**Staphylococcus aureus Newman proteome after 2 h of sub-inhibitory crizotinib [1-251 of 502]**

Crizotinib, a kinase inhibitor approved for certain lung cancers, was repurposed here as an antibacterial against Gram-positive species. It is thought to bind the CTP synthase PyrG and thereby limit pyrimidine supply for DNA synthesis. S. aureus Newman growing exponentially in tryptic soy broth received half its minimal inhibitory concentration of crizotinib for 2 h and was compared with untreated cultures collected at the same time.

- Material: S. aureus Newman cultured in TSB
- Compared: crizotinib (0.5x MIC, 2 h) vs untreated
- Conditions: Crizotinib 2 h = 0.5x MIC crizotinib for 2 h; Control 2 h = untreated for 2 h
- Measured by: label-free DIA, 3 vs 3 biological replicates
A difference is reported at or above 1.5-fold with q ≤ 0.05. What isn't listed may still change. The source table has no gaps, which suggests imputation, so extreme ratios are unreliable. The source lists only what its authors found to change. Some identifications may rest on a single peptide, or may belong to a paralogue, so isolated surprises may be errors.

Of 528 proteins tested, 202 were higher and 300 lower in “Crizotinib 2 h” than in “Control 2 h”.

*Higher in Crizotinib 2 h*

| gene | protein id | protein | factor |
| --- | --- | --- | --- |
| qoxC | A0A0H3KFM2 | Quinol oxidase subunit 3 | 37x |
| NWMN_1885 | A0A0H3K9H7 | Uncharacterized protein | 13x |
| NWMN_0978 | A0A0H3K7F2 | Probable peptidoglycan glycosyltransferase FtsW | 12x |
| capG | A0A0H3K5M7 | Capsular polysaccharide synthesis enzyme CapG | 11x |
| nhaC | A0A0H3KA12 | Na+/H+ antiporter NhaC | 11x |
| ipdC | A0A0H3KDI8 | Alpha-keto-acid decarboxylase | 9x |
| lytM | A0A0H3K6J4 | Glycyl-glycine endopeptidase LytM | 8.7x |
| NWMN_1911 | A0A0H3KDZ0 | Uncharacterized protein | 8.2x |
| marR | A0A0H3KCV2 | Maltose operon repressor | 6.8x |
| NWMN_2591 | A0A0H3KAS7 | DinB-like domain-containing protein | 6.8x |
| NWMN_2077 | A0A0H3K9S5 | Iron compound ABC transporter, permease protein | 5.5x |
| NWMN_1856 | A0A0H3K9A7 | Isochorismatase family protein | 5.5x |
| NWMN_0120 | A0A0H3K6D7 | Uncharacterized protein | 5.5x |
| NWMN_0299 | A0A0H3K6S8 | Uncharacterized protein | 5.5x |
| NWMN_1458 | A0A0H3KCY7 | ABC transporter permease | 5.5x |
| NWMN_1653 | A0A0H3KDD9 | Uncharacterized protein | 5.2x |
| NWMN_0533 | A0A0H3K770 | 3-hexulose-6-phosphate synthase | 5x |
| NWMN_1025 | A0A0H3KC80 | Phage major tail protein | 4.6x |
| NWMN_0275 | A0A0H3KHG9 | Phage conserved hypothetical protein C-terminal domain-containing protein | 4.5x |
| NWMN_0035 | A0A0H3KD85 | LysR family regulatory protein | 4.5x |
| NWMN_1783 | A0A0H3KDP2 | Phage major tail protein | 4.4x |
| NWMN_0998 | A0A0H3K7G6 | Uncharacterized protein | 4.3x |
| NWMN_2033 | A0A0H3K9N4 | Acetyltransferase, GNAT family protein | 4.1x |
| fhuG | A0A0H3KEV9 | Probable heme-iron transport system permease protein IsdF | 3.8x |
| ribD | A0A0H3K8V2 | Riboflavin biosynthesis protein RibD | 3.7x |
| NWMN_0547 | A0A0H3KEP4 | Uncharacterized protein | 3.7x |
| NWMN_0305 | A0A0H3KE70 | P68 RBP/TagC-like beta-propeller domain-containing protein | 3.6x |
| NWMN_0338 | A0A0H3KAR5 | FTR1 family iron permease | 3.6x |
| NWMN_0271 | A0A0H3K9E4 | Uncharacterized protein | 3.5x |
| citC | A0A0H3K8Q1 | Isocitrate dehydrogenase [NADP] | 3.5x |
| NWMN_2365 | A0A0H3KAE6 | Uncharacterized protein | 3.5x |
| NWMN_0995 | A0A0H3KC58 | Phage anti-repressor protein | 3.3x |
| fhuA | A0A0H3KBC1 | Ferrichrome transport ATP-binding protein fhuA | 3.3x |
| NWMN_2371 | A0A0H3KIR5 | Alkylhydroperoxidase AhpD family protein | 3.3x |
| entB | A0A0H3K6E4 | Isochorismatase | 3.2x |
| NWMN_2492 | A0A0H3KF95 | Transcriptional regulator TetR family protein | 3.2x |
| NWMN_2284 | A0A0H3KIJ5 | Proton/sodium-glutamate symporter | 3.2x |
| NWMN_1738 | A6QI28 | UPF0754 membrane protein NWMN_1738 | 3.1x |
| NWMN_1767 | A0A0H3K995 | ThiJ/PfpI family protein | 3.1x |
| NWMN_0342 | A0A0H3K6W1 | Uncharacterized protein | 3.1x |
| NWMN_1290 | A0A0H3KGB1 | Nickel import system ATP-binding protein NikE | 3x |
| NWMN_1032 | A0A0H3KFU7 | BppU N-terminal domain-containing protein | 3x |
| NWMN_1652 | A0A0H3K921 | Multidrug resistance transporter protein B | 3x |
| NWMN_1014 | A0A0H3K9D1 | Phage terminase small subunit | 3x |
| spoVG | A6QEF1 | Putative septation protein SpoVG | 2.9x |
| glpD | A0A0H3K8B9 | Glycerol-3-phosphate dehydrogenase | 2.8x |
| NWMN_2088 | A0A0H3K9V4 | Alkaline shock response membrane anchor protein AmaP | 2.8x |
| NWMN_0623 | A0A0H3KEW4 | Uncharacterized protein | 2.8x |
| NWMN_1554 | A0A0H3K8N2 | Uncharacterized protein | 2.8x |
| NWMN_1462 | A0A0H3K8D9 | GTP cyclohydrolase 1 type 2 homolog | 2.8x |
| NWMN_1086 | A0A0H3KFW8 | Acetyltransferase, GNAT family protein | 2.7x |
| NWMN_2091 | A0A0H3KI57 | Uncharacterized protein | 2.7x |
| NWMN_2078 | A0A0H3K9U6 | Ferrichrome ABC transporter lipoprotein | 2.7x |
| NWMN_2026 | A0A0H3K9N0 | Aldehyde dehydrogenase | 2.6x |
| NWMN_1263 | A0A0H3K8F4 | Aconitate hydratase | 2.6x |
| NWMN_1019 | A0A0H3K861 | Phage head protein | 2.6x |
| NWMN_0426 | A0A0H3KEG5 | ABC transporter, ATP-binding protein | 2.5x |
| NWMN_1645 | A0A0H3K8U0 | Uncharacterized protein | 2.5x |
| NWMN_0460 | A0A0H3K748 | Uncharacterized protein | 2.4x |
| NWMN_2427 | A0A0H3KIW4 | Acetyltransferase, GNAT family protein | 2.4x |
| NWMN_2278 | A0A0H3KA74 | CorA-like Mg2+ transporter protein | 2.4x |
| NWMN_2282 | A0A0H3KET0 | Pyridoxamine 5'-phosphate oxidase N-terminal domain-containing protein | 2.4x |
| fabH | A6QFJ3 | Beta-ketoacyl-[acyl-carrier-protein] synthase III | 2.4x |
| NWMN_0587 | A0A0H3K7A9 | Uncharacterized protein | 2.4x |
| NWMN_0364 | A0A0H3K685 | Uncharacterized protein | 2.4x |
| NWMN_1077 | A0A0H3K895 | Staphylococcal/Streptococcal toxin beta-grasp domain-containing protein | 2.4x |
| NWMN_0687 | A0A0H3K6R0 | Lipoteichoic acid synthase | 2.3x |
| NWMN_1196 | A0A0H3KG60 | Uncharacterized protein | 2.3x |
| NWMN_0649 | A0A0H3KBF3 | Cytokinin riboside 5'-monophosphate phosphoribohydrolase | 2.3x |
| NWMN_0854 | A0A0H3KBU2 | 3-oxoacyl-[acyl-carrier-protein] synthase 2 | 2.3x |
| NWMN_1929 | A0A0H3K9H0 | Probable succinyl-diaminopimelate desuccinylase | 2.3x |
| NWMN_2510 | A0A0H3KJ30 | Betaine-aldehyde dehydrogenase | 2.3x |
| NWMN_2246 | A0A0H3KIG8 | Sodium/glutamate symporter | 2.3x |
| aldA | A0A0H3K677 | Putative aldehyde dehydrogenase AldA | 2.2x |
| NWMN_1521 | A0A0H3K8H8 | Uncharacterized protein | 2.2x |
| atl | A0A0H3K7X7 | Bifunctional autolysin | 2.2x |
| sucB | A0A0H3K835 | Dihydrolipoyllysine-residue succinyltransferase component of 2-oxoglutarate dehydrogenase complex | 2.2x |
| NWMN_1250 | A0A0H3KG93 | Uncharacterized protein | 2.2x |
| sarA | A6QES8 | Transcriptional regulator SarA | 2.2x |
| NWMN_2104 | A0A0H3KEC0 | Aldo/keto reductase family protein | 2.2x |
| sepA | A6QJ09 | Multidrug resistance efflux pump SepA | 2.2x |
| fapR | A0A0H3K7R3 | Transcription factor FapR | 2.2x |
| NWMN_2307 | A0A0H3KIL4 | Toxin YoeB | 2.2x |
| plsX | A6QGC9 | Phosphate acyltransferase | 2.1x |
| NWMN_2435 | A0A0H3KF56 | Thioredoxin domain-containing protein | 2.1x |
| NWMN_2058 | A0A0H3KI28 | Transcriptional antiterminator BglG family protein | 2.1x |
| NWMN_0545 | A0A0H3KB68 | Uncharacterized protein | 2.1x |
| vraF | A0A0H3KEW7 | Putative hemin import ATP-binding protein HrtA | 2.1x |
| mtlA | A0A0H3K9Q9 | Mannitol-specific phosphotransferase enzyme IIA component | 2.1x |
| pbpB | A0A0H3KCS5 | Penicillin binding protein 2 | 2.1x |
| NWMN_0293 | A0A0H3KAM5 | Uncharacterized protein | 2.1x |
| NWMN_2512 | A0A0H3KAL6 | Metallo-beta-lactamase superfamily protein | 2.1x |
| NWMN_2207 | A0A0H3KA30 | N-acetylmuramoyl-L-alanine amidase, family 4 | 2x |
| recU | A0A0H3K8N0 | Holliday junction resolvase RecU | 2x |
| mnhE2 | A6QET7 | Putative antiporter subunit mnhE2 | 2x |
| nifU | A0A0H3K7P3 | Nitrogen fixation protein NifU homolog | 2x |
| NWMN_1101 | A0A0H3K870 | Uncharacterized protein | 2x |
| topA | A0A0H3KCF1 | DNA topoisomerase 1 | 2x |
| NWMN_0709 | A0A0H3KBI5 | Uncharacterized protein | 2x |
| NWMN_0710 | A0A0H3K7K9 | Uncharacterized protein | 2x |
| NWMN_1213 | A0A0H3K8G0 | Glutathione peroxidase | 2x |
| NWMN_2067 | A0A0H3K9T9 | Iron-sulfur cluster carrier protein | 1.9x |
| fabD | A0A0H3K8D2 | Malonyl CoA-acyl carrier protein transacylase | 1.9x |
| hutG | A6QJH5 | Formimidoylglutamase | 1.9x |
| NWMN_0983 | A0A0H3K810 | Uncharacterized protein | 1.9x |
| tcaA | A6QJJ7 | Membrane-associated protein TcaA | 1.9x |
| NWMN_2086 | A0A0H3KI52 | Alkaline shock protein 23 | 1.9x |
| NWMN_1933 | A0A0H3KHU0 | Acetyltransferase, GNAT family protein | 1.9x |
| NWMN_0809 | A0A0H3K7R5 | Type II NADH:quinone oxidoreductase | 1.9x |
| hrcA | A6QHC5 | Heat-inducible transcription repressor HrcA | 1.9x |
| accA | A6QHN4 | Acetyl-coenzyme A carboxylase carboxyl transferase subunit alpha | 1.9x |
| glpK | A6QGJ8 | Glycerol kinase | 1.9x |
| fdhD | A6QJC0 | Sulfur carrier protein FdhD | 1.8x |
| NWMN_0671 | A0A0H3KBG1 | Uncharacterized protein | 1.8x |
| NWMN_2218 | A0A0H3KA28 | Uncharacterized protein | 1.8x |
| dltD | A0A0H3K6Z5 | Protein DltD | 1.8x |
| NWMN_0976 | A0A0H3KFQ9 | Uncharacterized protein | 1.8x |
| hutH | A6QD47 | Histidine ammonia-lyase | 1.8x |
| secY | A0A0H3K9X7 | Protein translocase subunit SecY | 1.8x |
| NWMN_2274 | A6QJL4 | Ferredoxin--NADP reductase | 1.8x |
| NWMN_1013 | A0A0H3KHF8 | Phage transcriptional activator RinA | 1.8x |
| NWMN_1739 | A0A0H3KDJ8 | Uncharacterized protein | 1.8x |
| NWMN_2293 | A0A0H3KA95 | Uncharacterized protein | 1.8x |
| NWMN_2048 | A0A0H3KI18 | Uncharacterized protein | 1.8x |
| NWMN_2254 | A0A0H3KA50 | p-hydroxybenzoic acid efflux pump subunit AaeA-like beta-barrel domain-containing protein | 1.8x |

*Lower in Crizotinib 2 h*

| symbol | protein id | protein | factor |
| --- | --- | --- | --- |
| adh1 | A0A0H3KB93 | Alcohol dehydrogenase | 210x |
| narT | A6QJM8 | Probable nitrate transporter NarT | 81x |
| ilvA | A0A0H3K8M5 | L-threonine dehydratase catabolic TdcB | 42x |
| nirB | A0A0H3KEU1 | Assimilatory nitrite reductase [NAD(P)H], large subunit | 39x |
| ldh1 | A6QDL6 | L-lactate dehydrogenase 1 | 26x |
| NWMN_0175 | A0A0H3K6G1 | nitric oxide dioxygenase | 19x |
| NWMN_2508 | A0A0H3KAR3 | Uncharacterized protein | 17x |
| oppC | A0A0H3K733 | Oligopeptide ABC transporter, permease protein | 15x |
| thrS | A6QHL6 | Threonine--tRNA ligase | 14x |
| argH | A6QFH1 | Argininosuccinate lyase | 13x |
| NWMN_2412 | A0A0H3KAK3 | ABC transporter, ATP-binding protein | 13x |
| NWMN_2422 | A0A0H3KIW0 | D-lactate dehydrogenase | 13x |
| NWMN_0374 | A0A0H3K692 | L-cystine uptake protein TcyP | 11x |
| NWMN_0119 | A0A0H3KA27 | Uncharacterized protein | 11x |
| oppD | A0A0H3K7U1 | Oligopeptide transport ATP-binding protein | 11x |
| NWMN_0428 | A0A0H3K722 | Lipoprotein | 10x |
| scdA | A6QDN3 | Iron-sulfur cluster repair protein ScdA | 9.7x |
| copZ | A6QK48 | Copper chaperone CopZ | 9.7x |
| NWMN_2251 | A0A0H3KA53 | Esterase-like protein | 9.3x |
| NWMN_0143 | A0A0H3KDK0 | Oligopeptide ABC transporter, ATP-binding protein | 9.3x |
| NWMN_0601 | A0A0H3KBA6 | Uncharacterized protein | 8.8x |
| NWMN_1831 | A0A0H3K988 | Ferritin | 8x |
| oppF | A0A0H3KBU5 | Oligopeptide ABC transporter, ATP-binding protein | 7.3x |
| NWMN_1951 | A0A0H3KHV3 | Uncharacterized protein | 7.2x |
| sbi | A6QJQ7 | Immunoglobulin-binding protein Sbi | 6.9x |
| NWMN_0977 | A6QFW7 | UPF0358 protein NWMN_0977 | 6.3x |
| NWMN_0172 | A0A0H3K6H7 | PrsW family intramembrane metalloprotease | 6.3x |
| NWMN_0782 | A0A0H3K6X5 | Lipoprotein | 6x |
| ssp | A6QF98 | Extracellular matrix protein-binding protein emp | 6x |
| pycA | A0A0H3K838 | Pyruvate carboxylase | 5.9x |
| thrC | A0A0H3KG89 | Threonine synthase | 5.8x |
| pyrD | A0A0H3KAP8 | Dihydroorotate dehydrogenase (quinone) | 5.8x |
| tarJ | A0A0H3K6H1 | Ribulose-5-phosphate reductase | 5.7x |
| ldh2 | A6QK89 | L-lactate dehydrogenase 2 | 5.5x |
| sspB | A0A0H3K9G8 | Staphopain thiol proteinase | 5.5x |
| agrA | A0A0H3KHU9 | Staphylococcal accessory gene regulator A | 5.4x |
| NWMN_0115 | A0A0H3K6D1 | Uncharacterized protein | 5.3x |
| NWMN_0152 | A0A0H3K6G2 | Maltodextrin-binding protein | 5.3x |
| clpC | A0A0H3KAL9 | ATP-dependent Clp protease ATP-binding subunit ClpL | 5.3x |
| dapH | A6QGU8 | 2,3,4,5-tetrahydropyridine-2,6-dicarboxylate N-acetyltransferase | 5.3x |
| NWMN_2223 | A0A0H3KA32 | Uncharacterized protein | 5.1x |
| lukS | A0A0H3KHT5 | Leukocidin/hemolysin toxin family S subunit | 5x |
| thrA | A0A0H3KCK0 | Aspartokinase | 4.8x |
| lrgB | A6QDN7 | Antiholin-like protein LrgB | 4.8x |
| NWMN_2459 | A0A0H3KAJ0 | D-lactate dehydrogenase | 4.8x |
| lukF | A0A0H3K9N1 | Leukocidin/hemolysin toxin family F subunit | 4.6x |
| NWMN_2044 | A0A0H3K9P4 | Thiol-disulphide oxidoreductase, DCC family protein | 4.3x |
| NWMN_1220 | A0A0H3K8C6 | Uncharacterized protein | 4.3x |
| arcB | A0A0H3KAU0 | Ornithine carbamoyltransferase | 4.3x |
| glpQ | A0A0H3K7S1 | Glycerophosphoryl diester phosphodiesterase | 4.2x |
| sarS | A6QD96 | HTH-type transcriptional regulator SarS | 4.1x |
| pdp | A0A0H3K9S0 | Pyrimidine-nucleoside phosphorylase | 3.8x |
| NWMN_0177 | A0A0H3KA84 | Uncharacterized protein | 3.8x |
| hutU | A0A0H3KIG1 | Urocanate hydratase | 3.8x |
| NWMN_0480 | A0A0H3K6F2 | GntR family regulatory protein | 3.8x |
| metL | A0A0H3K8E1 | Homoserine dehydrogenase | 3.8x |
| ilvB | A0A0H3K9N7 | Acetolactate synthase | 3.8x |
| thrB | A6QGN2 | Homoserine kinase | 3.6x |
| NWMN_0365 | A0A0H3K6X7 | Uncharacterized protein | 3.6x |
| NWMN_1852 | A0A0H3K9F3 | Nitric oxide synthase oxygenase | 3.5x |
| pyrB | A6QGA1 | Aspartate carbamoyltransferase catalytic subunit | 3.5x |
| NWMN_1072 | A0A0H3K890 | Uncharacterized protein | 3.5x |
| fruA | A0A0H3K6P9 | Fructose specific permease | 3.5x |
| NWMN_0752 | A0A0H3KF72 | Uncharacterized protein | 3.5x |
| NWMN_0249 | A0A0H3K5Z1 | 5'-nucleotidase, lipoprotein e(P4) family protein | 3.4x |
| mntH | A6QFW1 | Divalent metal cation transporter MntH | 3.4x |
| NWMN_1848 | A0A0H3KHK4 | Uncharacterized protein | 3.4x |
| pdxS | A6QEH1 | Pyridoxal 5'-phosphate synthase subunit PdxS | 3.4x |
| purL | A6QFS7 | Phosphoribosylformylglycinamidine synthase subunit PurL | 3.3x |
| purQ | A0A0H3K7C2 | Phosphoribosylformylglycinamidine synthase subunit PurQ | 3.3x |
| fruB | A0A0H3KF02 | Tagatose-6-phosphate kinase | 3.3x |
| pyrF | A6QGA5 | Orotidine 5'-phosphate decarboxylase | 3.2x |
| NWMN_1812 | A0A0H3K9C9 | Phage repressor | 3.2x |
| NWMN_1352 | A0A0H3K857 | Uncharacterized protein | 3.2x |
| NWMN_1074 | A0A0H3K856 | DNA-binding protein | 3.1x |
| NWMN_1350 | A0A0H3K8J5 | 5'-3' exonuclease | 3.1x |
| sarR | A0A0H3KA10 | HTH-type transcriptional regulator SarR | 3.1x |
| NWMN_0780 | A0A0H3K7P8 | ABC transporter ATP-binding protein | 3.1x |
| NWMN_0088 | A0A0H3K6B3 | 2',3'-cyclic-nucleotide 2'-phosphodiesterase | 3.1x |
| rbsD | A6QDP3 | D-ribose pyranase | 3.1x |
| NWMN_1825 | A0A0H3KHI9 | Uncharacterized protein | 3x |
| NWMN_0237 | A0A0H3K6M1 | Uncharacterized protein | 3x |
| NWMN_1764 | A0A0H3K924 | Uncharacterized protein | 3x |
| tagA | A0A0H3KBB2 | N-acetylglucosaminyldiphosphoundecaprenol N-acetyl-beta-D-mannosaminyltransferase | 3x |
| NWMN_0267 | A0A0H3K6P7 | Uncharacterized protein | 2.9x |
| NWMN_0335 | A0A0H3KEA1 | Uncharacterized protein | 2.9x |
| carB | A6QGA4 | Carbamoyl phosphate synthase large chain | 2.9x |
| hipO | A0A0H3K820 | Hippurate hydrolase | 2.9x |
| NWMN_2477 | A0A0H3KF81 | Transcriptional regulator TetR family protein | 2.8x |
| NWMN_0734 | A0A0H3KBJ9 | Gluconeogenesis factor | 2.8x |
| pyrC | A0A0H3K7P6 | Dihydroorotase | 2.8x |
| phoP | A0A0H3KGZ9 | Alkaline phosphatase synthesis transcriptional regulatory protein | 2.8x |
| purK | A0A0H3KFM7 | N5-carboxyaminoimidazole ribonucleotide synthase | 2.7x |
| NWMN_1202 | A0A0H3KG64 | Uncharacterized protein | 2.7x |
| NWMN_0266 | A0A0H3K604 | HTH cro/C1-type domain-containing protein | 2.7x |
| mnhC2 | A6QET5 | Putative antiporter subunit mnhC2 | 2.7x |
| esxA | P0C046 | Type VII secretion system extracellular protein A | 2.7x |
| NWMN_1066 | A0A0H3KCA1 | Fibrinogen-binding protein | 2.7x |
| hemD | A0A0H3K8Y2 | Uroporphyrinogen-III synthase | 2.7x |
| pgm | A0A0H3K7M9 | 2,3-bisphosphoglycerate-independent phosphoglycerate mutase | 2.7x |
| NWMN_0905 | A0A0H3KC02 | Uncharacterized protein | 2.6x |
| ahpF | A0A0H3KAU1 | Alkyl hydroperoxide reductase subunit F | 2.6x |
| pgk | A6QF82 | Phosphoglycerate kinase | 2.6x |
| ptsG | A6QDH3 | PTS system glucose-specific EIICBA component | 2.6x |
| nreC | A6QJN1 | Oxygen regulatory protein NreC | 2.6x |
| NWMN_0206 | A0A0H3KAA8 | Uncharacterized protein | 2.6x |
| treP | A0A0H3K728 | PTS system, trehalose-specific IIBC component | 2.6x |
| ahpC | A0A0H3K6Y2 | Alkyl hydroperoxide reductase C | 2.6x |
| NWMN_1604 | A0A0H3K910 | Universal stress protein | 2.5x |
| opp1A | A0A0H3KF03 | Oligopeptide permease, peptide-binding protein | 2.5x |
| glcB | A6QK27 | PTS system glucoside-specific EIICBA component | 2.5x |
| NWMN_0475 | A0A0H3K6E7 | Cysteine synthase | 2.5x |
| serS | A6QD48 | Serine--tRNA ligase | 2.5x |
| NWMN_1750 | A0A0H3K9A2 | Extracellular glutamine-binding protein | 2.5x |
| NWMN_0317 | A0A0H3K6U4 | Uncharacterized protein | 2.5x |
| NWMN_1989 | A0A0H3K9P7 | Uncharacterized protein | 2.4x |
| NWMN_0667 | A0A0H3K7H9 | Fructose operon transcriptional regulator | 2.4x |
| ilvE | A0A0H3KEL9 | Branched-chain-amino-acid aminotransferase | 2.4x |
| queH | A0A0H3KAQ7 | Epoxyqueuosine reductase QueH | 2.4x |
| pfkA | A6QHN3 | ATP-dependent 6-phosphofructokinase | 2.4x |
| NWMN_2592 | A0A0H3KFF5 | 2-oxoglutarate/malate translocator | 2.3x |
| pyrAA | A0A0H3K8B6 | Carbamoyl phosphate synthase small chain | 2.3x |
| NWMN_0823 | A0A0H3KFC1 | Uncharacterized protein | 2.3x |
| NWMN_2027 | A0A0H3K9R2 | HTH hxlR-type domain-containing protein | 2.3x |
| gpmA | A6QJQ5 | 2,3-bisphosphoglycerate-dependent phosphoglycerate mutase | 2.3x |
| guaA | A6QE71 | GMP synthase [glutamine-hydrolyzing] | 2.3x |

Alcohol dehydrogenase Adh1, lactate dehydrogenases, the nitrate transporter NarT, nitrite reductase NirB and catabolic threonine dehydratase IlvA drop sharply, while the aerobic quinol oxidase subunit QoxC rises strongly. This suggests treated cultures remain more aerobic than denser untreated ones, which can drive many of these shifts independently of the drug's molecular target. Several oligopeptide transporter subunits (OppC, OppD, OppF) also fall; only proteins judged significantly changed were reported.